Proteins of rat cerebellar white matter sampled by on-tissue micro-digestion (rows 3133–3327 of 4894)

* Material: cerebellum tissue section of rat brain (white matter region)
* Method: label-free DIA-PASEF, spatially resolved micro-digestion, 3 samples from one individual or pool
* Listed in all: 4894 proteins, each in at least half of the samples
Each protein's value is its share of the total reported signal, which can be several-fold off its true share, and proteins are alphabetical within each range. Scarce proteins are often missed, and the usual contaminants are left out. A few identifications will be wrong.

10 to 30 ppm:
Symbol,Protein id,Description
Acadsb,P70584,"Short/branched chain specific acyl-CoA dehydrogenase, mitochondrial"
Adar,P55266,Double-stranded RNA-specific adenosine deaminase
Adgrl1,O88917,Adhesion G protein-coupled receptor L1
Afdn,O35889,Afadin
Alkbh3,Q5XIC8,Alpha-ketoglutarate-dependent dioxygenase alkB homolog 3
Ankrd34b,A6I4Q8,RCG44763
Ankrd46,Q76K24,Ankyrin repeat domain-containing protein 46
Apbb2,A0A8I5ZYC7,Amyloid beta precursor protein binding family B member 2
Arg2,O08701,"Arginase-2, mitochondrial"
Arih1,A0A8I5ZSJ6,RBR-type E3 ubiquitin transferase
Arl6,A0A8I6ACB6,ADP-ribosylation factor-like protein 6
Asap2,A0A8I6GLF1,"ArfGAP with SH3 domain, ankyrin repeat and PH domain 2"
Atg16l1,A0A0G2K9U6,Autophagy-related protein 16-1
Atp13a1,A6KAB6,Endoplasmic reticulum transmembrane helix translocase
Atp6ap2,Q6AXS4,Renin receptor
Atp8a2,A0A8I5ZQP3,Phospholipid-transporting ATPase
Bid,Q9JLT6,BH3-interacting domain death agonist
Borcs7,A6JHN6,BLOC-1-related complex subunit 7
Bsdc1,A0A8I6AS17,BSD domain containing 1
Calcoco1,Q66HR5,Calcium-binding and coiled-coil domain-containing protein 1
Camk1d,A0A8I6AUH0,calcium/calmodulin-dependent protein kinase
Carmil1,A0A0G2JXG7,Capping protein regulator and myosin 1 linker 1
Ccdc115,B2GV96,Vacuolar ATPase assembly protein VMA22
Ccdc43,Q5BK07,Coiled-coil domain-containing protein 43
Cd2bp2,B4F786,CD2 antigen cytoplasmic tail-binding protein 2
Cd48,P10252,CD48 antigen
Cdh11,A6JXY0,"Cadherin 11, isoform CRA_b"
Cfap418,Q6AY71,Cilia- and flagella-associated protein 418
Chm,P37727,Rab proteins geranylgeranyltransferase component A 1
Cit,E9PSL7,Citron rho-interacting kinase
Clstn1,Q6Q0N0,Calsyntenin-1
Cnnm1,A0A8I6G7K3,Metal transporter
Cnpy4,B1WC84,Canopy 4 homolog (Zebrafish)
Commd6,A6HU73,COMM domain-containing protein 6
Cops7b,A6JWJ3,"COP9 (Constitutive photomorphogenic) homolog, subunit 7b (Arabidopsis thaliana) (Predicted), isoform CRA_b"
Cpe,P15087,Carboxypeptidase E
Cspg5,Q9ERQ6,Chondroitin sulfate proteoglycan 5
Ctsa,A0A8I6ARV9,Carboxypeptidase
Custos,Q5I034,Protein CUSTOS
Dad1,P61805,Dolichyl-diphosphooligosaccharide--protein glycosyltransferase subunit DAD1
Dag1,F1M8K0,Dystroglycan 1
Dera,A0A8I6A8V2,Deoxyribose-phosphate aldolase
Dgkg,P49620,Diacylglycerol kinase gamma
Dnph1,O35820,5-hydroxymethyl-dUMP N-hydrolase
Dpm1,A0A8I6GKW5,Dolichol-phosphate mannosyltransferase subunit 1
Dpp8,A6J5D8,dipeptidyl-peptidase IV
Dpy30,Q8K3E7,Protein dpy-30 homolog
Ecsit,Q5XIC2,"Evolutionarily conserved signaling intermediate in Toll pathway, mitochondrial"
Eif3e,Q641X8,Eukaryotic translation initiation factor 3 subunit E
Elp2,Q496Z0,Elongator complex protein 2
Emc10,Q6AYH6,ER membrane protein complex subunit 10
Emc3,Q5U2V8,ER membrane protein complex subunit 3
Endog,A6JTV7,Endonuclease
Entpd1,P97687,Ectonucleoside triphosphate diphosphohydrolase 1
Epm2a,Q91XQ2,Laforin
Faf1,Q924K2,FAS-associated factor 1
Fam171a1,A0A8I6AEW7,"Family with sequence similarity 171, member A1"
Fbxl16,Q5MJ12,F-box/LRR-repeat protein 16
Fez1,P97577,Fasciculation and elongation protein zeta-1
Fmn1,A6HP62,"Similar to formin (Predicted), isoform CRA_a"
Fxr2,A0A8J8YNR6,FMR1 autosomal homolog 2
G2,A0A8I6AT67,RIKEN cDNA D430041D05 gene like
Galt,P43424,Galactose-1-phosphate uridylyltransferase
Glo1,Q6P7Q4,Lactoylglutathione lyase
Glyr1,Q5RKH0,Cytokine-like nuclear factor N-PAC
Grip1,P97879,Glutamate receptor-interacting protein 1
Gsdmd,A0A096MJ11,Gasdermin D
Gss,P46413,Glutathione synthetase
Hdhd2,Q6AYR6,Haloacid dehalogenase-like hydrolase domain-containing protein 2
Herc4,Q5PQN1,Probable E3 ubiquitin-protein ligase HERC4
Hpx,P20059,Hemopexin
Iba57,A6HEX8,"Iron-sulfur cluster assembly factor IBA57, mitochondrial"
Impdh2,E9PU28,Inosine-5'-monophosphate dehydrogenase 2
Inppl1,Q9WVR3,"Phosphatidylinositol 3,4,5-trisphosphate 5-phosphatase 2"
Itgb1,P49134,Integrin beta-1
Kank4,A0A8I6A9C5,KN motif and ankyrin repeat domains 4
Lama1,D4A409,Basement membrane-specific heparan sulfate proteoglycan core protein
Lancl3,D3ZG98,LanC-like protein 3
Lgals1,P11762,Galectin-1
Lin7c,Q792I0,Protein lin-7 homolog C
Lmo7,A0A0G2K8R3,LIM domain 7
Lpp,Q5XI07,Lipoma-preferred partner homolog
Lss,P48450,Lanosterol synthase
Marchf5,A0A8I5YBR0,E3 ubiquitin-protein ligase MARCHF5
Mrpl10,P0C2C4,Large ribosomal subunit protein uL10m
Mrps11,A6JC26,Small ribosomal subunit protein uS11m
Msi2,A0A8I6AQW7,RNA-binding protein Musashi homolog 2
Mtmr6,A0A0G2JXT6,"Phosphatidylinositol-3,5-bisphosphate 3-phosphatase MTMR6"
Mxra7,A0A8I6GB26,Matrix remodeling associated 7
Nbas,A0A8I6AM92,NBAS subunit of NRZ tethering complex
Ncoa7,A0A8I5XVX5,Nuclear receptor coactivator 7
Ndufa5,Q63362,NADH dehydrogenase [ubiquinone] 1 alpha subcomplex subunit 5
Nectin1,A6J3U6,Nectin-1
Nedd4,Q62940,E3 ubiquitin-protein ligase NEDD4
Neo1,P97603,Neogenin
Nit1,Q7TQ94,Deaminated glutathione amidase
Nsdhl,Q5PPL3,"Sterol-4-alpha-carboxylate 3-dehydrogenase, decarboxylating"
Nt5c,A6HKN4,RCG34032
Nt5c2,D3ZMY7,Cytosolic purine 5'-nucleotidase
Osbpl9,A0A8I5ZT38,Oxysterol-binding protein
Otud7b,A0A0G2K5N0,ubiquitinyl hydrolase 1
Pag1,Q9JM80,Phosphoprotein associated with glycosphingolipid-enriched microdomains 1
Pcoln3_predicted,A6IZW2,"Procollagen (Type III) N-endopeptidase (Predicted), isoform CRA_a"
Pcp4l1,A0A8I6AUS6,Purkinje cell protein 4-like 1
Pde8a,A6JCF1,Phosphodiesterase
Pelo,Q5XIP1,Protein pelota homolog
Phka1,Q64649,"Phosphorylase b kinase regulatory subunit alpha, skeletal muscle isoform"
Phkg2,P31325,"Phosphorylase b kinase gamma catalytic chain, liver/testis isoform"
Pigs,Q5XI31,GPI-anchor transamidase component PIGS
Pikfyve,A0A8I5YBG1,1-phosphatidylinositol 3-phosphate 5-kinase
Plcd1,P10688,"1-phosphatidylinositol 4,5-bisphosphate phosphodiesterase delta-1"
Plcd3,A0A8I6AGE0,Phosphoinositide phospholipase C
Plekha6,A0A8I5ZUH5,Pleckstrin homology domain containing A6
Plppr4,Q7TMB7,Phospholipid phosphatase-related protein type 4
Pnma8b,A6J8E3,Similar to KIAA1183 protein (Predicted)
Pofut1,Q6EV70,GDP-fucose protein O-fucosyltransferase 1
Poldip2,A0A8I6A984,DNA polymerase delta interacting protein 2
Ppp1cc,P63088,Serine/threonine-protein phosphatase PP1-gamma catalytic subunit
Ppp1r16b,D4AA72,Protein phosphatase 1 regulatory inhibitor subunit 16B
Ppp1r3g,A6J7D7,RCG63346
Ppp6c,Q64620,Serine/threonine-protein phosphatase 6 catalytic subunit
Prkar1b,P81377,cAMP-dependent protein kinase type I-beta regulatory subunit
Prmt5,A6KGU5,Protein arginine N-methyltransferase 5
Prr18,A0A8I6AGM4,Proline rich 18
Prrc1,Q3T1I4,Protein PRRC1
Prrc2c,A0A8I6G6W8,Proline-rich coiled-coil 2C
Psmb5,P28075,Proteasome subunit beta type-5
Ptar1,A6I0N9,"Protein prenyltransferase alpha subunit repeat containing 1, isoform CRA_b"
Rab21,Q6AXT5,Ras-related protein Rab-21
Rab2b,A6KEG9,small monomeric GTPase
Rab9a,Q99P75,Ras-related protein Rab-9A
Ralgapb,P86410,Ral GTPase-activating protein subunit beta
Rapgef2,F1M386,Rap guanine nucleotide exchange factor 2
Rbm25,A0A8I5ZWC8,
Rer1,Q498C8,Protein RER1
Rint1,A0A8I5ZVY6,RAD50-interacting protein 1
Rnf25,A6JVV5,E3 ubiquitin-protein ligase RNF25
Rnps1,Q6AYK1,RNA-binding protein with serine-rich domain 1
Rp2,A6JZU0,
Rpl22l1,A6IHJ4,Ribosomal protein L22 like 1
Rpl23,P62832,Large ribosomal subunit protein uL14
Rps6kb1,P67999,Ribosomal protein S6 kinase beta-1
Rufy2,A0A8I5ZTG8,RUN and FYVE domain containing 2
Rwdd1,Q99ND9,RWD domain-containing protein 1
Sec62,A0A8I6A8V9,Translocation protein SEC62
Selenot,Q1H5H1,Thioredoxin reductase-like selenoprotein T
Sh2b1,Q62985,SH2B adapter protein 1
Shtn1,A0MZ67,Shootin-1
Sipa1l2,Q5JCS6,Signal-induced proliferation-associated 1-like protein 2
Slc30a1,Q62720,Proton-coupled zinc antiporter SLC30A1
Slc7a2,B5D5N9,Cationic amino acid transporter 2
Smarca4,Q8K1P7,SWI/SNF-related matrix-associated actin-dependent regulator of chromatin subfamily A member 4
Smarca5,F1LNL2,
Smc3,P97690,Structural maintenance of chromosomes protein 3
Smpx,Q925F0,Small muscular protein
Smyd5,A0A8I6A432,Protein-lysine N-trimethyltransferase SMYD5
Sos1,A6H9Q3,Son of sevenless homolog 1 (Drosophila)
Spock1,F1M6V6,"Sparc/osteonectin, cwcv and kazal like domains proteoglycan 1"
Srsf6,G3V6S8,Serine/arginine-rich splicing factor 6
Stk25,A0A8I5ZQ80,non-specific serine/threonine protein kinase
Stx16,A0A0G2K528,Syntaxin 16
Sub1,Q63396,Activated RNA polymerase II transcriptional coactivator p15
Svop,Q9Z2I7,Synaptic vesicle 2-related protein
Tab1,A0A0U1RRU5,TGF-beta activated kinase 1/MAP3K7 binding protein 1
Tagln,P31232,Transgelin
Tbc1d15,A6IGK4,TBC1 domain family member 15
Tbc1d23,A0A8I6AAK0,TBC1 domain family member 23
Tiam1,A0A8I6AC12,TIAM Rac1 associated GEF 1
Tle3,Q9JIT3,Transducin-like enhancer protein 3
Tm9sf4,Q4KLL4,Transmembrane 9 superfamily member 4
Tmem14c,B0BNJ9,Transmembrane protein 14C
Tns2,A0A8I6AEG8,Tensin 2
Top1,Q9WUL0,DNA topoisomerase 1
Tprg1l,A8WCF8,Tumor protein p63-regulated gene 1-like protein
Tra2b,P62997,Transformer-2 protein homolog beta
Trappc10,F1MAQ4,Trafficking protein particle complex subunit 10
Tspan2,Q9JJW1,Tetraspanin-2
Ttbk1,A0A0G2JTK1,non-specific serine/threonine protein kinase
Ube2q1,B2GV55,E2 ubiquitin-conjugating enzyme
Ube2z,Q3B7D1,Ubiquitin-conjugating enzyme E2 Z
Unc13c,Q62770,Protein unc-13 homolog C
Usp24,A0A8I6A2B7,ubiquitinyl hydrolase 1
Usp31,D3ZU27,ubiquitinyl hydrolase 1
Usp39,A0A9K3Y7X0,Ubiquitin carboxyl-terminal hydrolase 39
Usp6nl,A0A8I6A486,USP6 N-terminal-like protein
Vipas39,Q5PQN6,Spermatogenesis-defective protein 39 homolog
Xrn2,A0A8I5ZUU8,5'-3' exoribonuclease
Yars2,Q5I0L3,"Tyrosine--tRNA ligase, mitochondrial"
Yme1l1,Q925S8,ATP-dependent zinc metalloprotease YME1L1
Ythdc1,Q9QY02,YTH domain-containing protein 1
Zc3h18,Q6TQE1,Zinc finger CCCH domain-containing protein 18
Zdhhc17,E9PTT0,Palmitoyltransferase ZDHHC17
Zer1,A0A8I5ZMI1,Protein zer-1 homolog
Zfp207,Q498C9,"RCG33491, isoform CRA_b"
Zfyve1,A6JDQ1,Zinc finger FYVE domain-containing protein 1